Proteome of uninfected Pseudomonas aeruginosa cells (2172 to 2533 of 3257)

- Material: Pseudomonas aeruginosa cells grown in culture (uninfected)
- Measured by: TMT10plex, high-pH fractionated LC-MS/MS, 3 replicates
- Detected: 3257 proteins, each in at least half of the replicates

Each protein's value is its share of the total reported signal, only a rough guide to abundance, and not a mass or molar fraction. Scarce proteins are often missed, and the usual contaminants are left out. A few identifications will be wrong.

PA0473 (Probable glutathione S-transferase): 16 ppm; PA4502 (Probable binding protein component of ABC transporter): 16 ppm; ppgL (Periplasmic gluconolactonase, PpgL): 16 ppm; pslG (PslG): 16 ppm; cpo (Chloroperoxidase): 16 ppm; PA0838 (Glutathione peroxidase): 16 ppm; PA1335 (Probable two-component response regulator): 16 ppm; PA3615 (AMP nucleosidase): 16 ppm; dctB (C4-dicarboxylate transport sensor protein DctB): 16 ppm; PA4021 (Probable transcriptional regulator): 16 ppm; PA4185 (Probable transcriptional regulator): 16 ppm; PA0172 (HAMP domain-containing protein): 16 ppm; PA4517 (Phosphoethanolamine transferase CptA): 16 ppm; aotM (Arginine/ornithine transport protein AotM): 16 ppm; cca (Multifunctional CCA protein): 16 ppm; PA2482 (Probable cytochrome c): 16 ppm.
PA0657 (Probable ATPase): 16 ppm; PA0876 (Probable transcriptional regulator): 16 ppm; ydiU (Protein nucleotidyltransferase YdiU): 16 ppm; PA1441 (Flg_hook domain-containing protein): 16 ppm; PA2727 (Protein kinase domain-containing protein): 16 ppm; PA3951 (NYN domain-containing protein): 16 ppm; PA5195 (Heat shock protein 15): 16 ppm; sigX (ECF sigma factor SigX): 16 ppm; PA0015 (TPR repeat-containing protein PA0015): 16 ppm; anmK (Anhydro-N-acetylmuramic acid kinase): 16 ppm; PA3760 (Phosphoenolpyruvate--protein phosphotransferase): 16 ppm; PA4362 (Sacchrp_dh_NADP domain-containing protein): 16 ppm; PA0729 (Type II toxin-antitoxin system RelE/ParE family toxin): 16 ppm; fabF2 (3-oxoacyl-[acyl-carrier-protein] synthase 2): 16 ppm; rhlG (Rhamnolipids biosynthesis 3-oxoacyl-[acyl-carrier-protein] reductase): 16 ppm; tusA (Sulfur carrier protein TusA): 16 ppm.
PA4455 (Intermembrane phospholipid transport system permease protein MlaE): 16 ppm; rbsR (Ribose operon repressor RbsR): 16 ppm; PA4780 (Non-specific serine/threonine protein kinase): 16 ppm; PA4523 (DUF1631 domain-containing protein): 16 ppm; uvrC (UvrABC system protein C): 15 ppm; PA4375 (Probable Resistance-Nodulation-Cell Division (RND) efflux transporter): 15 ppm; argR (HTH-type transcriptional regulator ArgR): 15 ppm; PA4968 (Esterase): 15 ppm; tusD (Sulfurtransferase TusD homolog): 15 ppm; cyaB (CyaB): 15 ppm; motC (MotC): 15 ppm; PA2583 (Histidine kinase): 15 ppm; PA3353 (Pilus assembly protein PilZ): 15 ppm; mCherryTag: 15 ppm; PA5525 (Probable transcriptional regulator): 15 ppm; PA0125 (RHH_1 domain-containing protein): 15 ppm.
PA1377 (N-acetyltransferase domain-containing protein): 15 ppm; PA3350 (Flagella basal body P-ring formation protein FlgA): 15 ppm; PA1490 (Probable transcriptional regulator): 15 ppm; PA2436 (T2SS-T3SS_pil_N domain-containing protein): 15 ppm; dauA (FAD-dependent catabolic D-arginine dehydrogenase DauA): 15 ppm; PA4955 (HDOD domain-containing protein): 15 ppm; mexT (Transcriptional regulator MexT): 15 ppm; PA3345 (HPt domain-containing protein): 15 ppm; PA5523 (Probable aminotransferase): 15 ppm; phuT (Heme-transport protein, PhuT): 15 ppm; PA2829 (DUF4158 domain-containing protein): 15 ppm; pyrR (Bifunctional protein PyrR): 15 ppm; PA5055 (GBBH-like_N domain-containing protein): 15 ppm; PA3416 (Probable pyruvate dehydrogenase E1 component, beta chain): 15 ppm; pslL (Acyl_transf_3 domain-containing protein): 15 ppm; hutI (Imidazolonepropionase): 15 ppm.
PA2525 (Probable outer membrane protein): 15 ppm; PA0223 (Probable dihydrodipicolinate synthetase): 15 ppm; PA3923 (DUF1302 domain-containing protein): 15 ppm; PA0981 (Lipoprotein): 15 ppm; PA1093 (Flagellar biosynthesis protein FlaG): 15 ppm; PA0344 (G domain-containing protein): 15 ppm; PA4618 (XshC-Cox1 family protein): 15 ppm; kynB (Kynurenine formamidase): 15 ppm; PA0461 (PlsC domain-containing protein): 15 ppm; PA1841 (tRNA_edit domain-containing protein): 15 ppm; PA0181 (Probable transcriptional regulator): 15 ppm; PA0127 (WHy domain-containing protein): 15 ppm; PA2720 (SAM-dependent methyltransferase): 15 ppm; PA5281 (Probable hydrolase): 15 ppm; Q8SD05 (PHIKZ157): 15 ppm; PA0804 (Probable oxidoreductase): 15 ppm.
PA3128 (Probable short-chain dehydrogenase): 15 ppm; PA1611 (Histidine kinase): 15 ppm; PA0159 (Probable transcriptional regulator): 15 ppm; PA3894 (Probable outer membrane protein): 15 ppm; PA0310 (Fe2OG dioxygenase domain-containing protein): 15 ppm; pth (Peptidyl-tRNA hydrolase): 15 ppm; PA1110 (S4 domain-containing protein): 15 ppm; PA0559 (NAD(P)/FAD-dependent oxidoreductase): 15 ppm; flgD (Basal-body rod modification protein FlgD): 15 ppm; PA5545 (C4-dicarboxylate ABC transporter): 15 ppm; PA1474 (Flg_hook domain-containing protein): 14 ppm; desB (Acyl-CoA delta-9-desaturase, DesB): 14 ppm; PA3289 (3-isopropylmalate dehydratase): 14 ppm; PA1662 (Probable ClpA/B-type protease): 14 ppm; Q8SDF6 (PHIKZ006): 14 ppm; PA1433 (EAL domain-containing protein): 14 ppm.
Q8SCY5 (PHIKZ177): 14 ppm; folA (Dihydrofolate reductase): 14 ppm; icp (Inhibitor of cysteine peptidase): 14 ppm; PA3732 (DUF2170 family protein): 14 ppm; pcaR (Transcriptional regulator PcaR): 14 ppm; PA3754 (Nudix hydrolase domain-containing protein): 14 ppm; PA3766 (Probable aromatic amino acid transporter): 14 ppm; pldA (Phospholipase D): 14 ppm; PA0877 (Probable transcriptional regulator): 14 ppm; PA3762 (NGG1p interacting factor NIF3): 14 ppm; PA2942 (Probable magnesium chelatase): 14 ppm; PA1327 (Serine protease): 14 ppm; PA2459 (Conserved domain protein): 14 ppm; ubiX (Flavin prenyltransferase UbiX): 14 ppm; rbsK (Ribokinase): 14 ppm; PA1096 (Flagellar protein FliT): 14 ppm.
PA1046 (Beta-agarase): 14 ppm; pchC (Pyochelin biosynthetic protein PchC): 14 ppm; surE (5'-nucleotidase SurE): 14 ppm; cat (Chloramphenicol acetyltransferase): 14 ppm; fiuA (Ferrichrome receptor FiuA): 14 ppm; PA3795 (Probable oxidoreductase): 14 ppm; PA5314 (Cupin_3 domain-containing protein): 14 ppm; Q8SCX3 (PHIKZ189): 14 ppm; PA0565 (CMD domain-containing protein): 14 ppm; PA2229 (MOSC domain-containing protein): 14 ppm; PA2464 (Oxidoreductase): 14 ppm; PA3682 (Isocitrate lyase/phosphoenolpyruvate mutase family protein): 13 ppm; PA0073 (Probable ATP-binding component of ABC transporter): 13 ppm; PA4060 (Methyltransferase domain-containing protein): 13 ppm; PA3087 (Metallophos domain-containing protein): 13 ppm; PA3012 (DUF1653 domain-containing protein): 13 ppm.
cobD (Cobalamin biosynthesis protein CobD): 13 ppm; PA2745 (Probable hydrolase): 13 ppm; PA3852 (GST N-terminal domain-containing protein): 13 ppm; opmD (Probable outer membrane protein): 13 ppm; PA0860 (Probable ATP-binding/permease fusion ABC transporter): 13 ppm; PA1516 (2-oxo-4-hydroxy-4-carboxy-5-ureidoimidazoline decarboxylase): 13 ppm; PA0743 (NAD-dependent L-serine dehydrogenase): 13 ppm; PA1934 (DUF4354 family protein): 13 ppm; PA2789 (DUF4131 domain-containing protein): 13 ppm; PA5430 (Sulf_transp domain-containing protein): 13 ppm; PA0115 (N-acetyltransferase domain-containing protein): 13 ppm; mucR (Bifunctional diguanylate cyclase/cyclic di-GMP phosphodiesterase MucR): 13 ppm; PA4579 (DUF4105 domain-containing protein): 13 ppm; PA0861 (EAL domain-containing protein): 13 ppm; PA0633 (Phage tail protein): 13 ppm; PA0502 (Probable biotin biosynthesis protein bioH): 13 ppm.
PA0536 (TPM_phosphatase domain-containing protein): 13 ppm; PA2190 (Glucose starvation-inducible protein B): 13 ppm; PA5474 (Probable metalloprotease): 13 ppm; PA2601 (Probable transcriptional regulator): 13 ppm; PA4332 (GGDEF domain-containing protein): 13 ppm; PA0338 (Diguanylate cyclase): 13 ppm; PA4506 (Probable ATP-binding component of ABC dipeptide transporter): 13 ppm; PA5522 (Probable glutamine synthetase): 13 ppm; pslH (PslH): 13 ppm; PA3230 (GNAT family N-acetyltransferase): 13 ppm; PA1655 (Probable glutathione S-transferase): 13 ppm; aat (Leucyl/phenylalanyl-tRNA--protein transferase): 13 ppm; plsX (Phosphate acyltransferase): 13 ppm; PA0915 (DUF1456 family protein): 13 ppm; PA2543 (Translocation and assembly module subunit TamA): 13 ppm; PA1824 (Probable membrane transporter protein): 13 ppm.
PA1287 (Glutathione peroxidase): 13 ppm; exsC (Transcriptional anti-antiactivator ExsC): 13 ppm; nuoN (NADH-quinone oxidoreductase subunit N): 13 ppm; amiC (Aliphatic amidase expression-regulating protein): 13 ppm; Q8SCS5 (PHIKZ237): 13 ppm; pdxA (4-hydroxythreonine-4-phosphate dehydrogenase): 13 ppm; PA1600 (Probable cytochrome c): 13 ppm; phhA (Phenylalanine-4-hydroxylase): 13 ppm; pslA (PslA): 13 ppm; atuR (Putative repressor of atu genes): 13 ppm; PA2301 (tRNA_edit domain-containing protein): 13 ppm; phnC1 (Phosphonates import ATP-binding protein PhnC 1): 13 ppm; mexE (Resistance-Nodulation-Cell Division (RND) multidrug efflux membrane fusion protein MexE): 13 ppm; PA3717 (Peptidyl-prolyl cis-trans isomerase): 13 ppm; PA5363 (Peptidase M23): 13 ppm; str (Streptomycin 3''-phosphotransferase): 13 ppm.
brlR (Transcriptional regulator BrlR): 12 ppm; PA1593 (4HBT domain-containing protein): 12 ppm; wspB (CheW-like domain-containing protein): 12 ppm; PA1997 (Probable AMP-binding enzyme): 12 ppm; corA (Magnesium/cobalt transport protein): 12 ppm; PA5347 (Helicase): 12 ppm; pcpS (Enterobactin synthase component D): 12 ppm; PA2196 (Probable transcriptional regulator): 12 ppm; PA3003 (Peptidoglycan-binding protein, CsiV): 12 ppm; PA1641 (Lipoprotein): 12 ppm; PA0352 (Probable transporter): 12 ppm; PA1526 (Probable transcriptional regulator): 12 ppm; PA0562 (Probable hydrolase): 12 ppm; aruI (Probable 2-ketoarginine decarboxylase AruI): 12 ppm; Q8SCK9 (PHIKZ303): 12 ppm; PA1451 (TPM_phosphatase domain-containing protein): 12 ppm.
nhaP2 (K(+)/H(+) antiporter NhaP2): 12 ppm; PA2329 (Probable ATP-binding component of ABC transporter): 12 ppm; hutG (N-formylglutamate deformylase): 12 ppm; PA1640 (PNPLA domain-containing protein): 12 ppm; PA3526 (Probable outer membrane protein): 12 ppm; phoP (Two-component response regulator PhoP): 12 ppm; PA2116 (Putative hydro-lyase PA2116): 12 ppm; PA1203 (Redox protein): 12 ppm; PA1839 (Probable RNA methyltransferase PA1839): 12 ppm; pmpM (Multidrug resistance protein PmpM): 12 ppm; PA1075 (DUF2288 domain-containing protein): 12 ppm; PA0787 (ATPase_AAA_core domain-containing protein): 12 ppm; PA5504 (D-methionine ABC transporter membrane protein): 12 ppm; PA0820 (HNH domain-containing protein): 12 ppm; pys2 (Pyocin-S2): 12 ppm; PA3695 (Hydrolase_4 domain-containing protein): 12 ppm.
PA4398 (Histidine kinase): 12 ppm; Q8SCT4 (PHIKZ228): 12 ppm; pcaB (3-carboxy-cis,cis-muconate cycloisomerase): 12 ppm; PA0906 (Probable transcriptional regulator): 12 ppm; PA2683 (Probable serine/threonine dehydratase, degradative): 12 ppm; rhlR (HTH-type quorum-sensing regulator RhlR): 12 ppm; PA0243 (Probable transcriptional regulator): 12 ppm; pilK (Protein-glutamate O-methyltransferase): 12 ppm; Q8SDF4 (PHIKZ008): 12 ppm; PA1407 (Methyltrans_SAM domain-containing protein): 12 ppm; lpxH (UDP-2,3-diacylglucosamine hydrolase): 12 ppm; Q8SCQ2 (PHIKZ260): 12 ppm; PA3842 (Probable chaperone): 12 ppm; rtcR (Transcriptional regulator RtcR): 12 ppm; PA0364 (Probable oxidoreductase): 12 ppm; PA3091 (Chromosome partitioning protein ParA): 12 ppm.
PA5371 (HotDog ACOT-type domain-containing protein): 12 ppm; Q8SD51 (PHIKZ111): 12 ppm; PA5233 (Flagellar protein FliL): 12 ppm; PA1576 (Probable 3-hydroxyisobutyrate dehydrogenase): 12 ppm; phr (Deoxyribodipyrimidine photolyase): 12 ppm; PA3322 (HTH merR-type domain-containing protein): 12 ppm; mgtA (Magnesium-transporting ATPase, P-type 1): 12 ppm; PA3272 (Probable ATP-dependent DNA helicase): 11 ppm; glmR (GlmR transcriptional regulator): 11 ppm; gcvH1 (Glycine cleavage system H protein 1): 11 ppm; PA5158 (Probable outer membrane protein): 11 ppm; PA4488 (DUF2300 domain-containing protein YfaQ): 11 ppm; PA3426 (Probable enoyl CoA-hydratase/isomerase): 11 ppm; murU (N-acetylmuramate alpha-1-phosphate uridylyltransferase): 11 ppm; PA4058 (Lipoprotein): 11 ppm; piuA (Probable TonB-dependent siderophore receptor PiuA): 11 ppm.
moeA2 (Molybdopterin molybdenumtransferase): 11 ppm; PA2550 (Probable acyl-CoA dehydrogenase): 11 ppm; PA1745 (Lipoprotein): 11 ppm; PA3423 (Probable transcriptional regulator): 11 ppm; PA1622 (Probable hydrolase): 11 ppm; PA1226 (Probable transcriptional regulator): 11 ppm; PA4827 (Arylamine N-acetyltransferase): 11 ppm; Q8SCN0 (PHIKZ282): 11 ppm; pelC (PelC): 11 ppm; PA5177 (Probable hydrolase): 11 ppm; PA1330 (Probable short-chain dehydrogenase): 11 ppm; PA3668 (SufE domain-containing protein): 11 ppm; PA4118 (Periplasmic protein-like protein): 11 ppm; pcrH (Regulatory protein PcrH): 11 ppm; PA4659 (Probable transcriptional regulator): 11 ppm; PA2363 (Type VI secretion system baseplate subunit TssK): 11 ppm.
PA5488 (Endo/exonuclease/phosphatase domain-containing protein): 11 ppm; PA0182 (Probable short-chain dehydrogenase): 11 ppm; PA5135 (Divergent polysaccharide deacetylase family protein): 11 ppm; PA2271 (Acetyltransferase PA2271): 11 ppm; PA1755 (Glutaredoxin domain-containing protein): 11 ppm; ruvC (Crossover junction endodeoxyribonuclease RuvC): 11 ppm; PA3944 (Acetyltransferase PA3944): 11 ppm; PA1396 (Histidine kinase): 11 ppm; bfiS (Histidine kinase): 11 ppm; PA2527 (Probable Resistance-Nodulation-Cell Division (RND) efflux transporter): 11 ppm; PA3794 (MFS transporter): 11 ppm; PA2535 (Probable oxidoreductase): 11 ppm; PA5236 (Probable aromatic hydrocarbon reductase): 11 ppm; PA2883 (DUF2897 family protein): 11 ppm; chpC (Probable chemotaxis protein): 11 ppm; xcpS (Type II secretion system protein F): 11 ppm.
PA3461 (Osmoprotectant NAGGN system M42 family peptidase): 11 ppm; PA1201 (Probable transcriptional regulator): 11 ppm; dtd (D-aminoacyl-tRNA deacylase): 11 ppm; PA0571 (DUF4375 domain-containing protein): 11 ppm; PA4513 (Probable oxidoreductase): 11 ppm; sbcD (Nuclease SbcCD subunit D): 11 ppm; PA1539 (HTH tetR-type domain-containing protein): 11 ppm; PA1488 (Pyr_redox_2 domain-containing protein): 11 ppm; mttC (Secretion protein MttC): 11 ppm; PA1066 (Probable short-chain dehydrogenase): 11 ppm; mtr (Aromatic amino acid permease): 11 ppm; PA0601 (Probable two-component response regulator): 11 ppm; PA1405 (DNA helicase): 11 ppm; prtR (HTH-type transcriptional regulator PrtR): 11 ppm; carS (Sensor protein kinase CarS): 11 ppm; usg (USG-1 protein homolog): 11 ppm.
pilI (Protein PilI): 11 ppm; holC (DNA polymerase III subunit chi): 11 ppm; cobP (Bifunctional adenosylcobalamin biosynthesis protein CobP): 11 ppm; PA4702 (Pentapeptide repeat-containing protein): 11 ppm; PA5104 (HutD family protein): 11 ppm; PA1283 (Probable transcriptional regulator): 11 ppm; PA0736 (DUF2157 domain-containing protein): 11 ppm; PA1673 (Bacteriohemerythrin): 11 ppm; PA1535 (Probable acyl-CoA dehydrogenase): 11 ppm; bphP (Bacteriophytochrome): 10 ppm; PA1558 (Alpha/beta hydrolase): 10 ppm; PA4965 (TIGR02281 family clan AA aspartic protease): 10 ppm; sdaA (L-serine dehydratase): 10 ppm; PA0121 (HTH gntR-type domain-containing protein): 10 ppm; Q8SDD4 (PHIKZ028): 10 ppm; PA5017 (EAL domain-containing protein): 10 ppm.
Q8SCY4 (PHIKZ178): 10 ppm; PA2894 (Translation initiation factor 2): 10 ppm; dusB (tRNA-dihydrouridine synthase B): 10 ppm; nudJ (Phosphatase NudJ): 10 ppm; PA1204 (NAD(P)H-dependent FMN reductase PA1204): 10 ppm; PA5229 (EVE domain-containing protein): 10 ppm; glpT (Glycerol-3-phosphate transporter): 10 ppm; PA1594 (4HBT domain-containing protein): 10 ppm; PA1759 (Probable transcriptional regulator): 10 ppm; rlmF (Ribosomal RNA large subunit methyltransferase F): 10 ppm; Q8SD54 (PHIKZ108): 10 ppm; PA0797 (Probable transcriptional regulator): 10 ppm; PA5524 (Probable short-chain dehydrogenase): 10 ppm; PA2353 (Cell division protein ZapE): 10 ppm; phuR (Heme/hemoglobin uptake outer membrane receptor PhuR): 10 ppm; PA2949 (Probable lipase): 10 ppm.
PA2794 (Pseudaminidase): 10 ppm; PA1140 ((S)-ureidoglycine aminohydrolase): 10 ppm; Q8SD50 (PHIKZ112): 10 ppm; selB (Selenocysteine-specific elongation factor): 10 ppm; PA1429 (Probable cation-transporting P-type ATPase): 10 ppm; lipB (Octanoyltransferase): 10 ppm; PA3689 (Probable transcriptional regulator): 10 ppm; PA4381 (Probable two-component response regulator): 10 ppm; PA0598 (J domain-containing protein): 10 ppm; PA4319 (Stage II sporulation protein M): 9.9 ppm; PA3891 (Probable ATP-binding component of ABC transporter): 9.9 ppm; Q8SD09 (PHIKZ153): 9.9 ppm; roxS (Histidine kinase): 9.9 ppm; ptxS (HTH-type transcriptional regulator PtxS): 9.9 ppm; znuC (Zinc import ATP-binding protein ZnuC): 9.9 ppm; PA0118 (2-hydroxychromene-2-carboxylate isomerase): 9.9 ppm.
Q8SCN7 (PHIKZ275): 9.9 ppm; pslI (PslI): 9.9 ppm; PA1465 (DUF2802 domain-containing protein): 9.8 ppm; PA0007 (Cytochrome c domain-containing protein): 9.8 ppm; PA4923 (Cytokinin riboside 5'-monophosphate phosphoribohydrolase): 9.8 ppm; PA5028 (AAA_31 domain-containing protein): 9.8 ppm; cmaX (Divalent cation transporter CmaX): 9.8 ppm; xdhA (Xanthine dehydrogenase): 9.8 ppm; PA0925 (META domain-containing protein): 9.8 ppm; rocA1 (Two-component response regulator RocA1): 9.7 ppm; gbuR (GbuR): 9.7 ppm; PA4049 (PBPb domain-containing protein): 9.7 ppm; PA2004 (Transporter): 9.7 ppm; PA5437 (Probable transcriptional regulator): 9.7 ppm; PA2082 (Probable transcriptional regulator): 9.7 ppm; wspD (CheW-like domain-containing protein): 9.6 ppm.
pabC (4-amino-4-deoxychorismate lyase): 9.6 ppm; PA3196 (DUF4262 domain-containing protein): 9.6 ppm; PA3679 (Cytochrome P450): 9.6 ppm; PA0167 (Probable transcriptional regulator): 9.6 ppm; PA1648 (Probable oxidoreductase): 9.6 ppm; clpS (ATP-dependent Clp protease adapter protein ClpS): 9.6 ppm; phoQ (Two-component sensor PhoQ): 9.6 ppm; PA5251 (Small-conductance mechanosensitive channel): 9.5 ppm; PA3676 (Probable Resistance-Nodulation-Cell Division (RND) efflux transporter): 9.5 ppm; inh (Proteinase inhibitor): 9.5 ppm.